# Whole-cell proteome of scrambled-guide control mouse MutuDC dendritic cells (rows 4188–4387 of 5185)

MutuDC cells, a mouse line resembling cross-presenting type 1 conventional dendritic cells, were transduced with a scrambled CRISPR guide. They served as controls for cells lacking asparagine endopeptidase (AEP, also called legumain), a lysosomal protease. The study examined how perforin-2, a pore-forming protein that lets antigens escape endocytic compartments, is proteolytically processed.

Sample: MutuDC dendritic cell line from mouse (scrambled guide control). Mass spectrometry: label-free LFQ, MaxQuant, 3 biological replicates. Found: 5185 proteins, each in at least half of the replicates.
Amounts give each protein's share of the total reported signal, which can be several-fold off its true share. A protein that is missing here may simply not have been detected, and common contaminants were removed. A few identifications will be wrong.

Pik3r2 (Phosphatidylinositol 3-kinase regulatory subunit beta): 4.5 ppm; Tmem219 (Insulin-like growth factor-binding protein 3 receptor): 4.5 ppm; Pikfyve (1-phosphatidylinositol 3-phosphate 5-kinase): 4.5 ppm; Alg11 (GDP-Man:Man(3)GlcNAc(2)-PP-Dol alpha-1,2-mannosyltransferase): 4.5 ppm; Casp9 (Caspase-9): 4.5 ppm; Prkab1 (5'-AMP-activated protein kinase subunit beta-1): 4.5 ppm; Eif2ak4 (eIF-2-alpha kinase GCN2): 4.5 ppm; Irf2 (Interferon regulatory factor 2): 4.5 ppm; Cdan1 (Codanin-1): 4.5 ppm; Man1b1 (Endoplasmic reticulum mannosyl-oligosaccharide 1,2-alpha-mannosidase): 4.5 ppm; Dnajb12 (DnaJ homolog subfamily B member 12): 4.5 ppm; Pax6 (Paired box protein Pax-6): 4.5 ppm; Parp14 (Protein mono-ADP-ribosyltransferase PARP14): 4.5 ppm; Knl1 (Outer kinetochore KNL1 complex subunit KNL1): 4.5 ppm; Serinc3 (Serine incorporator 3): 4.5 ppm; Fcf1 (rRNA-processing protein FCF1 homolog): 4.5 ppm; Cars2 (Probable cysteine--tRNA ligase, mitochondrial): 4.4 ppm; Pdzd8 (PDZ domain-containing protein 8): 4.4 ppm; Brat1 (Integrator complex assembly factor BRAT1): 4.4 ppm; Pofut2 (GDP-fucose protein O-fucosyltransferase 2): 4.4 ppm; Ccr1 (C-C chemokine receptor type 1): 4.4 ppm.
Tpst2 (Protein-tyrosine sulfotransferase 2): 4.4 ppm; Adam10 (Disintegrin and metalloproteinase domain-containing protein 10): 4.4 ppm; E2f8 (Transcription factor E2F8): 4.4 ppm; Slamf6 (SLAM family member 6): 4.4 ppm; Pithd1 (PITH domain-containing protein 1): 4.4 ppm; Cetn2 (Centrin-2): 4.4 ppm; Akap10 (A-kinase anchor protein 10, mitochondrial): 4.4 ppm; Mcm10 (Protein MCM10 homolog): 4.4 ppm; Zmiz1 (Zinc finger MIZ domain-containing protein 1): 4.4 ppm; Gpn1 (GPN-loop GTPase 1): 4.3 ppm; Scarb1 (Scavenger receptor class B member 1): 4.3 ppm; Nedd1 (Protein NEDD1): 4.3 ppm; Gle1 (mRNA export factor GLE1): 4.3 ppm; Scamp2 (Secretory carrier-associated membrane protein 2): 4.3 ppm; Zfp36l2 (mRNA decay activator protein ZFP36L2): 4.3 ppm; Kiaa0319l (Dyslexia-associated protein KIAA0319-like protein): 4.3 ppm; Cnot6l (CCR4-NOT transcription complex subunit 6-like): 4.3 ppm; Ppp3cb (Serine/threonine-protein phosphatase 2B catalytic subunit beta isoform): 4.3 ppm; Itprip (Inositol 1,4,5-trisphosphate receptor-interacting protein): 4.3 ppm; Mocs2 (Molybdopterin synthase sulfur carrier subunit): 4.3 ppm; Erg28 (Ergosterol biosynthetic protein 28 homolog): 4.3 ppm.
Pitpnm1 (Membrane-associated phosphatidylinositol transfer protein 1): 4.3 ppm; Ano6 (Anoctamin-6): 4.3 ppm; Gtf2h1 (General transcription factor IIH subunit 1): 4.3 ppm; Scnm1 (Sodium channel modifier 1): 4.2 ppm; Stard4 (StAR-related lipid transfer protein 4): 4.2 ppm; Prkci (Protein kinase C iota type): 4.2 ppm; Lrrc57 (Leucine-rich repeat-containing protein 57): 4.2 ppm; Tspan13 (Tetraspanin-13): 4.2 ppm; Dyrk1a/Dyrk1b (Dual specificity tyrosine-phosphorylation-regulated kinase 1A): 4.2 ppm; Cuedc2 (CUE domain-containing protein 2): 4.2 ppm; Mboat1 (Membrane-bound glycerophospholipid O-acyltransferase 1): 4.2 ppm; Tsc22d4 (TSC22 domain family protein 4): 4.2 ppm; Psen2 (Presenilin-2): 4.2 ppm; Inpp4a (Inositol polyphosphate-4-phosphatase type I A): 4.2 ppm; Rnf31 (E3 ubiquitin-protein ligase RNF31): 4.2 ppm; Mrps14 (Small ribosomal subunit protein uS14m): 4.2 ppm; Mrps25 (Small ribosomal subunit protein mS25): 4.2 ppm; Banp (Protein BANP): 4.2 ppm; Flad1 (FAD synthase): 4.2 ppm; Smn1 (Survival motor neuron protein): 4.2 ppm; Kif3a (Kinesin-like protein KIF3A): 4.1 ppm.
Orc5 (Origin recognition complex subunit 5): 4.1 ppm; Bcas3 (BCAS3 microtubule associated cell migration factor): 4.1 ppm; Nfatc2ip (NFATC2-interacting protein): 4.1 ppm; Atp6ap1 (V-type proton ATPase subunit S1): 4.1 ppm; Akna (Microtubule organization protein AKNA): 4.1 ppm; Pinx1 (PIN2/TERF1-interacting telomerase inhibitor 1): 4.1 ppm; Taok1 (Serine/threonine-protein kinase TAO1): 4.1 ppm; Atf7ip (Activating transcription factor 7-interacting protein 1): 4.1 ppm; Prkag2 (5'-AMP-activated protein kinase subunit gamma-2): 4.1 ppm; Pus10 (tRNA pseudouridine synthase Pus10): 4.1 ppm; Sc5d (Lathosterol oxidase): 4.1 ppm; Rabac1 (Prenylated Rab acceptor protein 1): 4.1 ppm; Gna11 (Guanine nucleotide-binding protein subunit alpha-11): 4.1 ppm; Bloc1s2 (Biogenesis of lysosome-related organelles complex 1 subunit 2): 4.1 ppm; Helb (DNA helicase B): 4.1 ppm; Arfrp1 (ADP-ribosylation factor-related protein 1): 4.1 ppm; Tgfbrap1 (Transforming growth factor-beta receptor-associated protein 1): 4.1 ppm; Rab27a (Ras-related protein Rab-27A): 4.1 ppm; Stxbp5 (Syntaxin-binding protein 5): 4.1 ppm; Nedd4l (E3 ubiquitin-protein ligase NEDD4-like): 4.1 ppm; Usp34 (Ubiquitin carboxyl-terminal hydrolase 34): 4.1 ppm.
Znf148 (Zinc finger protein 148): 4.1 ppm; Zfyve19 (Abscission/NoCut checkpoint regulator): 4 ppm; Zbtb7b (Zinc finger and BTB domain-containing protein 7B): 4 ppm; Epm2aip1 (EPM2A-interacting protein 1): 4 ppm; Chchd5 (Coiled-coil-helix-coiled-coil-helix domain-containing protein 5): 4 ppm; Rusc1 (AP-4 complex accessory subunit RUSC1): 4 ppm; Ube2h (Ubiquitin-conjugating enzyme E2 H): 4 ppm; Faim (Fas apoptotic inhibitory molecule 1): 4 ppm; Pdxp (Chronophin): 4 ppm; Vps13a (Intermembrane lipid transfer protein VPS13A): 4 ppm; Polr1h (DNA-directed RNA polymerase I subunit RPA12): 4 ppm; Nedd9 (Enhancer of filamentation 1): 4 ppm; Tarbp2 (RISC-loading complex subunit TARBP2): 4 ppm; Znf281 (Zinc finger protein 281): 4 ppm; Sema6d (Semaphorin-6D): 4 ppm; Gpatch4 (G patch domain-containing protein 4): 4 ppm; Gstz1 (Maleylacetoacetate isomerase): 4 ppm; Pwwp3a (PWWP domain-containing DNA repair factor 3A): 4 ppm; Med25 (Mediator of RNA polymerase II transcription subunit 25): 4 ppm; Pacc1 (Proton-activated chloride channel): 4 ppm; Cxxc1 (CXXC-type zinc finger protein 1): 4 ppm.
Mlycd (Malonyl-CoA decarboxylase, mitochondrial): 4 ppm; Irgm1 (Immunity-related GTPase family M protein 1): 4 ppm; Parp4 (Protein mono-ADP-ribosyltransferase PARP4): 4 ppm; U2af1l4 (Splicing factor U2AF 26 kDa subunit): 4 ppm; Akr1b7 (Aldo-keto reductase family 1 member B7): 4 ppm; Tmem126a (Transmembrane protein 126A): 4 ppm; Sec24a (Protein transport protein Sec24A): 3.9 ppm; Zhx1 (Zinc fingers and homeoboxes protein 1): 3.9 ppm; Ciao3 (Cytosolic iron-sulfur assembly component 3): 3.9 ppm; Lrrk2 (Leucine-rich repeat serine/threonine-protein kinase 2): 3.9 ppm; Rnase6 (Ribonuclease K6): 3.9 ppm; Elmo2 (Engulfment and cell motility protein 2): 3.9 ppm; Tipin (TIMELESS-interacting protein): 3.9 ppm; Lclat1 (Lysocardiolipin acyltransferase 1): 3.9 ppm; Spout1 (28S rRNA (uridine-N(3))-methyltransferase): 3.9 ppm; Ctu1 (Cytoplasmic tRNA 2-thiolation protein 1): 3.9 ppm; Lxn (Latexin): 3.9 ppm; Paxip1 (PAX-interacting protein 1): 3.9 ppm; Nfx1 (Transcriptional repressor NF-X1): 3.9 ppm; Tmtc3 (Protein O-mannosyl-transferase TMTC3): 3.9 ppm; Pnpo (Pyridoxine-5'-phosphate oxidase): 3.9 ppm.
Atp9b (Probable phospholipid-transporting ATPase IIB): 3.9 ppm; Renbp (N-acylglucosamine 2-epimerase): 3.9 ppm; Tmem9b (Transmembrane protein 9B): 3.9 ppm; Acd (Adrenocortical dysplasia protein): 3.9 ppm; Lpcat4 (Lysophospholipid acyltransferase LPCAT4): 3.9 ppm; Tyw1 (S-adenosyl-L-methionine-dependent tRNA 4-demethylwyosine synthase TYW1): 3.9 ppm; Fam20b (Glycosaminoglycan xylosylkinase): 3.9 ppm; Orc1 (Origin recognition complex subunit 1): 3.9 ppm; Dph5 (Diphthine methyl ester synthase): 3.9 ppm; Supt20h (Transcription factor SPT20 homolog): 3.8 ppm; Rabgef1 (Rab5 GDP/GTP exchange factor): 3.8 ppm; Dsn1 (Kinetochore-associated protein DSN1 homolog): 3.8 ppm; Irak4 (Interleukin-1 receptor-associated kinase 4): 3.8 ppm; Syngr2 (Synaptogyrin-2): 3.8 ppm; Tgs1 (Trimethylguanosine synthase): 3.8 ppm; Mmgt1 (ER membrane protein complex subunit 5): 3.8 ppm; Hpgds (Hematopoietic prostaglandin D synthase): 3.8 ppm; Ift25 (Intraflagellar transport protein 25 homolog): 3.8 ppm; Chd2 (Chromodomain-helicase-DNA-binding protein 2): 3.8 ppm; Def6 (Differentially expressed in FDCP 6): 3.8 ppm; Slbp (Histone RNA hairpin-binding protein): 3.8 ppm.
Chek2 (Serine/threonine-protein kinase Chk2): 3.8 ppm; Stk39 (STE20/SPS1-related proline-alanine-rich protein kinase): 3.8 ppm; Kif1c (Kinesin-like protein KIF1C): 3.8 ppm; Tmf1 (TATA element modulatory factor): 3.8 ppm; Yeats4 (YEATS domain-containing protein 4): 3.8 ppm; Sirt5 (NAD-dependent protein deacylase sirtuin-5, mitochondrial): 3.8 ppm; Fra10ac1 (Protein FRA10AC1 homolog): 3.8 ppm; Parp12 (Protein mono-ADP-ribosyltransferase PARP12): 3.8 ppm; Nxt1/Nxt2 (NTF2-related export protein 1): 3.8 ppm; Gcc1 (GRIP and coiled-coil domain-containing protein 1): 3.8 ppm; Dcaf12 (DDB1- and CUL4-associated factor 12): 3.8 ppm; Rchy1 (RING finger and CHY zinc finger domain-containing protein 1): 3.8 ppm; Edem3 (ER degradation-enhancing alpha-mannosidase-like protein 3): 3.8 ppm; Orc6 (Origin recognition complex subunit 6): 3.8 ppm; Rnf13 (E3 ubiquitin-protein ligase RNF13): 3.7 ppm; Abcd3 (ATP-binding cassette sub-family D member 3): 3.7 ppm; Tyw3 (tRNA wybutosine-synthesizing protein 3 homolog): 3.7 ppm; Myo7b (Unconventional myosin-VIIb): 3.7 ppm; Nfkbia (NF-kappa-B inhibitor alpha): 3.7 ppm; Ube2r2 (Ubiquitin-conjugating enzyme E2 R2): 3.7 ppm; Nemp1 (Nuclear envelope integral membrane protein 1): 3.7 ppm.
Mlh1 (DNA mismatch repair protein Mlh1): 3.7 ppm; Angel2 (Protein angel homolog 2): 3.7 ppm; Srfbp1 (Serum response factor-binding protein 1): 3.7 ppm; Rnf115 (E3 ubiquitin-protein ligase RNF115): 3.7 ppm; Crybg3 (Beta/gamma crystallin domain-containing protein 3): 3.7 ppm; Jade2 (E3 ubiquitin-protein ligase Jade-2): 3.7 ppm; Ramac (RNA guanine-N7 methyltransferase activating subunit): 3.7 ppm; Gpaa1 (GPI-anchor transamidase component GPAA1): 3.7 ppm; Kdm6a (Lysine-specific demethylase 6A): 3.7 ppm; Sh3bp4 (SH3 domain-binding protein 4): 3.7 ppm; Sgo2a (Shugoshin 2A): 3.7 ppm; Mtmr3 (Phosphatidylinositol-3,5-bisphosphate 3-phosphatase MTMR3): 3.7 ppm; Nom1 (Nucleolar MIF4G domain-containing protein 1): 3.7 ppm; Mef2a/Mef2c (Myocyte-specific enhancer factor 2A): 3.7 ppm; Amfr (E3 ubiquitin-protein ligase AMFR): 3.7 ppm; Cmip (C-Maf-inducing protein): 3.7 ppm; Gon4l (GON-4-like protein): 3.7 ppm; Spns1 (Protein spinster homolog 1): 3.7 ppm; Tfeb (Transcription factor EB): 3.7 ppm; Cd86 (T-lymphocyte activation antigen CD86): 3.7 ppm; Vti1a (Vesicle transport through interaction with t-SNAREs homolog 1A): 3.7 ppm.
Spryd7 (SPRY domain-containing protein 7): 3.7 ppm; Mmtag2 (Multiple myeloma tumor-associated protein 2 homolog): 3.7 ppm; Kctd5 (BTB/POZ domain-containing protein KCTD5): 3.7 ppm; Icoslg (ICOS ligand): 3.6 ppm; Daxx (Death domain-associated protein 6): 3.6 ppm; Mafg (Transcription factor MafG): 3.6 ppm; Nmes1 (Normal mucosa of esophagus-specific gene 1 protein): 3.6 ppm; Mphosph6 (M-phase phosphoprotein 6): 3.6 ppm; Luzp1 (Leucine zipper protein 1): 3.6 ppm; Slc44a1 (Choline transporter-like protein 1): 3.6 ppm; Cenpc (Centromere protein C): 3.6 ppm.